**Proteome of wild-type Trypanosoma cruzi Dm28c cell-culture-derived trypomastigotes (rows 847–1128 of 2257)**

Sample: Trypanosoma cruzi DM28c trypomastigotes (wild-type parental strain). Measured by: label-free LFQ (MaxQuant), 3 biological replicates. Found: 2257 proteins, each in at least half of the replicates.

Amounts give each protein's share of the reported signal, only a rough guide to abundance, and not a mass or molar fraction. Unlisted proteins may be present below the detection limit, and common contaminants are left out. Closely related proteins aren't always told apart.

C4B63_58g143 (Lupus La protein homolog): 0.018%; C4B63_6g409 (conserved hypothetical protein): 0.018%; C4B63_2g166 (Radial spoke protein 11): 0.018%; C4B63_6g493 (serine/threonine-protein phosphatase PP1): 0.018%; BCY84_00487 (trans-sialidase): 0.018%; BCY84_01175 (CAS/CSE/importin domain protein): 0.018%; BCY84_18780 (unspecified product): 0.018%; C4B63_122g16 (oligopeptidase b): 0.018%; C4B63_42g233 (conserved hypothetical protein): 0.018%; C4B63_55g183c (conserved hypothetical protein): 0.018%; C4B63_28g91 (Kinesin-13 3): 0.018%; C4B63_52g157 (serine hydroxymethyltransferase): 0.018%; C4B63_230g12 (Mitochondrial import receptor subunit ATOM69): 0.018%; C4B63_323g7 (Cilia- and flagella-associated protein 58): 0.018%; C4B63_52g177 (glutathione-S-transferase/glutaredoxin): 0.018%; C4B63_16g329 (conserved hypothetical protein): 0.018%; BCY84_16835 (unspecified product): 0.018%.
BCY84_19089 (unspecified product): 0.018%; C4B63_14g170 (19S proteasome regulatory subunit): 0.018%; C4B63_380g14 (conserved hypothetical protein): 0.017%; BCY84_10802 (unspecified product): 0.017%; C4B63_55g95 (tyrosyl or methionyl-tRNA synthetase): 0.017%; BCY84_18874 (unspecified product): 0.017%; C4B63_12g195 (conserved hypothetical protein): 0.017%; C4B63_13g167 (stress-inducible protein STI1-like): 0.017%; BCY84_07477 (unspecified product): 0.017%; BCY84_13639 (squalene monooxygenase): 0.017%; C4B63_17g251 (coatomer subunit epsilon): 0.017%; C4B63_49g65 (farnesyl pyrophosphate synthase): 0.017%; C4B63_52g164 (conserved hypothetical protein): 0.017%; BCY84_14632 (unspecified product): 0.017%; C4B63_255g133c (ubiquinol-cytochrome c reductase): 0.017%; BCY84_02420 (cytosolic leucyl aminopeptidase,metallo-peptidase): 0.017%; C4B63_289g10 (retrotransposon hot spot (RHS) protein): 0.017%.
C4B63_42g270 (retrotransposon hot spot (RHS) protein): 0.017%; C4B63_18g305 (ADP-ribosylation factor-like protein): 0.017%; BCY84_04482 (serine/threonine protein phosphatase 2A regulatory): 0.017%; BCY84_01351 (unspecified product): 0.017%; C4B63_6g397 (cation transporter): 0.017%; C4B63_25g303 (conserved hypothetical protein): 0.017%; C4B63_18g148 (PAS-domain containing phosphoglycerate kinase): 0.017%; BCY84_00333 (ubiquitin-activating enzyme E1): 0.017%; C4B63_47g31 (adenylate kinase): 0.017%; C4B63_76g42 (endoplasmatic reticulum retrieval protein): 0.017%; C4B63_72g84 (conserved hypothetical protein): 0.017%; C4B63_32g221 (Glycerophosphoryl diester phosphodiesterase family): 0.017%; C4B63_20g141 (protein phosphatase 2A catalytic subunit): 0.017%; C4B63_15g16 (oligosaccharyl transferase subunit): 0.017%; C4B63_339g1 (vesicle transport v-SNARE protein): 0.017%; C4B63_13g145 (eukaryotic translation initiation factor 3 subunit l): 0.017%; BCY84_15205 (UDP-glucose:glycoprotein glucosyltransferase): 0.017%.
C4B63_18g138 (UV excision repair RAD23-like protein): 0.017%; C4B63_69g27 (35 kDa cyclophilin): 0.016%; C4B63_6g113 (ribonucleoside-diphosphate reductase large chain): 0.016%; BCY84_11273 (kinetoplast DNA-associated protein): 0.016%; C4B63_13g263 (GPI alpha-mannosyltransferase III): 0.016%; C4B63_93g93 (conserved hypothetical protein): 0.016%; BCY84_15248 (unspecified product): 0.016%; BCY84_22884 (unspecified product): 0.016%; C4B63_56g59 (leucine-rich repeat protein (LRRP)): 0.016%; C4B63_47g55 (eukaryotic translation initiation factor 5): 0.016%; C4B63_2g566 (phenylalanyl-tRNA synthetase): 0.016%; C4B63_83g72 (replication Factor A 28 kDa subunit): 0.016%; BCY84_12671 (acetylornithine deacetylase-like): 0.016%; C4B63_6g118 (Mitochondrial import receptor subunit ATOM46): 0.016%; C4B63_42g103 (pyridoxal kinase): 0.016%; C4B63_314g11 (conserved hypothetical protein): 0.016%; C4B63_8g490: 0.016%.
C4B63_79g87 (phosphoglucomutase): 0.016%; C4B63_21g282 (mitogen-activated protein kinase 3): 0.016%; C4B63_67g58 (trans-sialidase, Group V): 0.016%; C4B63_52g918c (Mitochondrial pyruvate carrier 2): 0.016%; C4B63_111g29 (conserved hypothetical protein): 0.016%; C4B63_45g139 (serine/threonine protein kinase): 0.016%; C4B63_32g206 (fatty acid desaturase): 0.016%; C4B63_9g524 (eukaryotic translation initiation factor 3 subunit k): 0.016%; C4B63_11g488 (rac serine-threonine kinase(fragment)): 0.016%; BCY84_13550 (unspecified product): 0.016%; C4B63_38g47 (fructose-1,6-bisphosphatase, cytosolic): 0.016%; C4B63_17g197 (TLR4 regulator and MIR-interacting MSAP): 0.016%; C4B63_2g305 (Hsp70-Hsp90 organizing protein 3): 0.016%; C4B63_42g54 (rac serine-threonine kinase): 0.016%; C4B63_147g68 (nitrilase): 0.016%; C4B63_43g142 (mitochondrial structure specific endonuclease I (SSE-1)): 0.016%; C4B63_26g205 (proliferative cell nuclear antigen (PCNA)): 0.016%.
C4B63_7g417 (snoRNP protein GAR1): 0.016%; C4B63_86g56 (glyceraldehyde-3-phosphate dehydrogenase): 0.016%; C4B63_8g54 (conserved hypothetical protein): 0.016%; C4B63_10g522 (FACT complex subunit SPT16): 0.016%; g20427.t190kDasurfaceprotein (g20427.t190 kDa surface protein): 0.016%; C4B63_17g272 (Metalloprotease M41 FtsH): 0.016%; C4B63_2g690 (chaperonin alpha subunit): 0.016%; C4B63_12g385 (Acyl carrier protein, mitochondrial): 0.016%; C4B63_135g26 (trans-sialidase, Group V): 0.016%; C4B63_9g299 (ATP-dependent Clp protease subunit, heat shock protein 104 (HSP104)): 0.016%; C4B63_6g394 (ribose 5-phosphate isomerase type B): 0.016%; BCY84_21691 (unspecified product): 0.016%; C4B63_40g91 (ubiquinone biosynthesis methyltransferase): 0.016%; BCY84_18776 (DNA-directed RNA polymerase II/III subunit): 0.015%; C4B63_14g229 (trans-sialidase, Group II): 0.015%; C4B63_2g331 (polyadenylate-binding protein 1): 0.015%; C4B63_297g10 (polypyrimidine tract-binding protein): 0.015%.
C4B63_44g211 (mevalonate kinase): 0.015%; BCY84_20288 (fatty acid elongase): 0.015%; C4B63_60g133 (protein tyrosine phosphatase-like protein): 0.015%; C4B63_28g60 (fumarate hydratase): 0.015%; C4B63_43g5 (cdc2-related kinase 1): 0.015%; C4B63_79g39 (conserved hypothetical protein): 0.015%; C4B63_25g201: 0.015%; BCY84_20537 (small nuclear ribonucleoprotein SmD3): 0.015%; C4B63_23g230 (Putative intraflagellar transport protein C3): 0.015%; C4B63_528g5 (conserved hypothetical protein): 0.015%; C4B63_85g68 (heat shock protein 70 (hsp70)): 0.015%; BCY84_15367 (succinate dehydrogenase subunit (SDH9)): 0.015%; C4B63_19g271 (conserved hypothetical protein): 0.015%; BCY84_06783 (unspecified product): 0.015%; C4B63_16g330 (kinesin-C): 0.015%; C4B63_42g60 (amastin): 0.015%; BCY84_15397 (unspecified product): 0.015%.
C4B63_2g551 (Eukaryotic translation initiation factor 4E-1): 0.015%; BCY84_11685 (unspecified product): 0.015%; C4B63_78g7 (Vacuolar import and degradation protein 27 (VID27)): 0.015%; C4B63_70g126 (conserved hypothetical protein): 0.015%; g11735.t1DUF1759domain-containingprotein (g11735.t1DUF1759 domain-containing protein): 0.015%; BCY84_00867 (histidyl-tRNA synthetase): 0.015%; C4B63_76g56 (Aminoacyl tRNA synthase complex-interacting multifunctional protein 1): 0.015%; C4B63_353g9 (retrotransposon hot spot (RHS) protein): 0.015%; C4B63_63g18 (nuclear pore complex protein (NUP155)): 0.015%; C4B63_23g186 (aspartyl aminopeptidase): 0.015%; BCY84_20521 (unspecified product): 0.015%; C4B63_52g168 (Cilia- and flagella-associated protein 44): 0.015%; BCY84_15867 (dynein light chain lc6, flagellar outer arm): 0.015%; C4B63_61g152 (retrotransposon hot spot (RHS) protein): 0.015%; BCY84_06202 (retrotransposon hot spot (RHS) protein): 0.015%; C4B63_8g486 (trypanothione/tryparedoxin dependent peroxidase 2): 0.015%; C4B63_43g192 (vesicle-associated membrane protein): 0.015%.
C4B63_70g572c (cytochrome b5): 0.015%; C4B63_18g1144c (conserved hypothetical protein): 0.015%; C4B63_85g54 (fatty acyl CoA synthetase 2): 0.015%; C4B63_16g17 (acetyl-CoA synthetase): 0.015%; C4B63_13g140 (dynein light chain): 0.015%; BCY84_01158 (glutamyl-tRNA synthetase): 0.015%; BCY84_05275 (unspecified product): 0.015%; BCY84_10490 (trans-sialidase): 0.015%; C4B63_23g1250c (heat shock protein 20): 0.015%; C4B63_8g301 (trifunctional enzyme alpha subunit, mitochondrial precursor-like protein): 0.015%; C4B63_47g42 (intraflagellar transport protein 81): 0.015%; C4B63_76g66 (conserved hypothetical protein): 0.015%; BCY84_01308 (calcium binding protein EF hand): 0.015%; g6625.t1Putativetrans-sialidase (g6625.t1Putative trans-sialidase, Group V): 0.015%; C4B63_43g1033c (conserved hypothetical protein): 0.015%; C4B63_4g319 (vacuolar ATP synthase subunit c): 0.014%; C4B63_14g126 (trans-sialidase, Group I): 0.014%.
C4B63_38g80 (conserved hypothetical protein): 0.014%; C4B63_605g3 (retrotransposon hot spot (RHS) protein): 0.014%; C4B63_82g96 ((H+)-ATPase G subunit): 0.014%; BCY84_19818 (eukaryotic translation initiation factor 3 subunit): 0.014%; C4B63_45g230 (ER membrane protein complex subunit 8): 0.014%; C4B63_17g41 (Uncharacterized protein R166.3): 0.014%; BCY84_14173 (4E-interacting protein): 0.014%; C4B63_297g14 (phenylalanyl-tRNA synthetase alpha chain): 0.014%; g1480.t1Bromodomain-containingprotein (g1480.t1Bromo domain-containing protein): 0.014%; BCY84_13552 (unspecified product): 0.014%; C4B63_51g125 (beta tubulin): 0.014%; BCY84_14577 (UDP-galactose 4-epimerase): 0.014%; BCY84_02302 (dynein light chain): 0.014%; C4B63_19g80 (epsin): 0.014%; C4B63_21g182 (trans-sialidase, Group II): 0.014%; BCY84_20715 (unspecified product): 0.014%; C4B63_104g94 (lipase): 0.014%.
C4B63_63g7 (eukaryotic translation initiation factor 3 subunit c): 0.014%; C4B63_4g248 (Ras-related protein Rab5A): 0.014%; C4B63_52g40 (immunodominant antigen): 0.014%; C4B63_7g236 (regulatory subunit of protein kinase a-like protein): 0.014%; C4B63_163g39 (cysteamine dioxygenase): 0.014%; C4B63_10g112 (oxidoreductase): 0.014%; C4B63_47g40 (CS domain containing protein): 0.014%; C4B63_12g242 (SKP1-like protein): 0.014%; C4B63_12g341 (heat shock protein DNAJ): 0.014%; BCY84_10890 (unspecified product): 0.014%; C4B63_24g267 (U3 snoRNP-associated protein-like YAOH): 0.014%; BCY84_00258 (unspecified product): 0.014%; C4B63_20g161 (Intraflagellar transport protein 22): 0.014%; C4B63_7g254 (Nucleoside diphosphate kinase 3): 0.014%; C4B63_79g21 (ABC transporter): 0.014%; C4B63_12g253 (GTP-binding protein): 0.014%; C4B63_8g546 (Eukaryotic translation initiation factor 4E type 6): 0.014%.
BCY84_13574 (unspecified product): 0.014%; BCY84_19677 (trans-sialidase): 0.014%; C4B63_13g230 (Eukaryotic translation initiation factor 6): 0.014%; BCY84_00893 (mitochondrial oligo-U binding protein TBRGG1): 0.014%; C4B63_31g107 (conserved hypothetical protein): 0.014%; C4B63_43g175 (2-oxoisovalerate dehydrogenase alpha subunit): 0.014%; C4B63_167g40 (trans-sialidase, Group I): 0.014%; C4B63_24g199 (conserved hypothetical protein): 0.014%; C4B63_10g115 (conserved hypothetical protein): 0.014%; BCY84_02417 (unspecified product): 0.014%; BCY84_02199 (unspecified product): 0.014%; C4B63_44g169 (Transmembrane emp24 domain-containing protein A): 0.014%; C4B63_85g53 (fatty acyl CoA synthetase 2): 0.014%; C4B63_220g9 (conserved hypothetical protein): 0.014%; C4B63_54g58 (conserved hypothetical protein): 0.014%; C4B63_44g214 (conserved hypothetical protein): 0.014%; C4B63_4g357 (Activator of 90 kDa heat shock protein ATPase homolog 1): 0.013%.
BCY84_08627 (trans-sialidase): 0.013%; C4B63_28g89 (mitochondrial carrier protein): 0.013%; C4B63_24g246 (kynureninase): 0.013%; C4B63_23g34 (quinone oxidoreductase): 0.013%; C4B63_20g361 (uracil phosphoribosyltransferase): 0.013%; C4B63_91g40 (Eukaryotic translation initiation factor 3 subunit A): 0.013%; C4B63_30g214 (conserved hypothetical protein): 0.013%; C4B63_46g53 (conserved hypothetical protein): 0.013%; BCY84_14104 (unspecified product): 0.013%; C4B63_13g243 (intraflagellar transport protein 122B(fragment)): 0.013%; C4B63_22g293 (transmembrane protein): 0.013%; C4B63_85g51 (fatty acyl CoA syntetase 1): 0.013%; BCY84_15719 (carbonic anhydrase-like protein): 0.013%; C4B63_6g148 (haloacid dehalogenase-like hydrolase): 0.013%; C4B63_31g99 (WD repeat-containing protein 17): 0.013%; C4B63_45g211 (acyl-CoA dehydrogenase, mitochondrial precursor): 0.013%; C4B63_38g53 (P-type H+-ATPase): 0.013%.
C4B63_28g70 (ubiquitin carboxyl-terminal hydrolase): 0.013%; C4B63_53g152 (conserved hypothetical protein): 0.013%; C4B63_14g159 (conserved hypothetical protein): 0.013%; BCY84_14663 (arginyl-tRNA synthetase): 0.013%; C4B63_12g237 (eukaryotic release factor 3): 0.013%; C4B63_184g36 (Vesicle-associated membrane protein 7): 0.013%; C4B63_13g171 (N-acetylglucosamine-6-phosphate deacetylase-like protein): 0.013%; C4B63_49g685c (small nuclear ribonucleoprotein): 0.013%; BCY84_08328 (outer dynein arm docking complex protein (DC2)): 0.013%; C4B63_7g58 (protein phosphatase 2C): 0.013%; C4B63_54g91 (Mucin-associated surface protein (MASP)): 0.013%; C4B63_28g42 (conserved hypothetical protein): 0.013%; C4B63_59g117 (EF-hand domain-containing family member C2): 0.013%; C4B63_30g210 (serine-threonine dehydratase): 0.013%; C4B63_19g135 (ubiquitin carboxyl-terminal hydrolase): 0.013%; C4B63_2g72 (Importin 1): 0.013%; C4B63_154g15 (trans-sialidase, Group I): 0.013%.
C4B63_101g13 (conserved hypothetical protein): 0.013%; BCY84_19940 (unspecified product): 0.013%; C4B63_127g56 (inositol polyphosphate 1-phosphatase): 0.013%; C4B63_17g115 (ADP-ribosylation factor GTPase activating protein 1): 0.013%; C4B63_18g239 (aldehyde dehydrogenase): 0.013%; C4B63_8g121 (Mucin-associated surface protein (MASP)): 0.013%; C4B63_8g487 (glutathione peroxidase-like protein): 0.013%; C4B63_14g147 (phosphoribosylpyrophosphate synthetase): 0.013%; C4B63_250g24 (retrotransposon hot spot protein (RHS)): 0.013%; BCY84_11683 (eukaryotic translation initiation factor 4 gamma): 0.013%; C4B63_13g113 (zinc-finger of a C2HC-type): 0.013%; C4B63_14g220c (kinetoplast DNA-associated protein): 0.013%; C4B63_62g91 (cyclophilin): 0.012%; C4B63_2g85 (Autophagy-related protein 24): 0.012%; C4B63_68g134 (trans-sialidase, Group II): 0.012%; BCY84_13637 (dynein heavy chain): 0.012%; BCY84_13702 (unspecified product): 0.012%.
C4B63_68g103 (trans-sialidase, Group II): 0.012%; C4B63_2g757 (leucine-rich repeat protein (LRRP)): 0.012%; C4B63_380g15 (conserved hypothetical protein): 0.012%; BCY84_09119 (peptidase,metallo-peptidase, Clan ME, Family M16): 0.012%; BCY84_15099 (unspecified product): 0.012%; C4B63_13g207 (Mitogen-activated protein kinase 6): 0.012%; BCY84_15025 (lipophosphoglycan biosynthetic protein,heat shock): 0.012%; C4B63_2g43 (short-chain dehydrogenase): 0.012%; C4B63_19g197 (heat shock protein DNAJ): 0.012%; C4B63_87g8 (glutamamyl carboxypeptidase): 0.012%; BCY84_01176 (unspecified product): 0.012%; C4B63_42g593c (small nuclear ribonucleoprotein Sm-E): 0.012%; C4B63_18g153 (T-complex protein 11): 0.012%; C4B63_16g157 (conserved hypothetical protein): 0.012%; C4B63_38g144 (mitochondrial carrier protein): 0.012%; C4B63_2g450 (metallo-peptidase, Clan MF, Family M17): 0.012%; BCY84_12656 (maoC-like dehydratase): 0.012%.
C4B63_16g183 (surface protease GP63): 0.012%; BCY84_22444 (cysteinyl-tRNA synthetase): 0.012%; C4B63_7g275 (NAD dependent epimerase/dehydratase family): 0.012%; C4B63_6g562 (NAD(P)-dependent steroid dehydrogenase protein): 0.012%; BCY84_00865 (nitrate reductase): 0.012%; BCY84_07808 (proline racemase,B-cell mitogen precursor): 0.012%; C4B63_43g174 (Cytochrome b5 domain-containing protein 1): 0.012%; C4B63_4g172 (RNA-binding protein): 0.012%; C4B63_212g12 (anion-transporting ATPase-like): 0.012%; C4B63_16g131 (conserved hypothetical protein): 0.012%.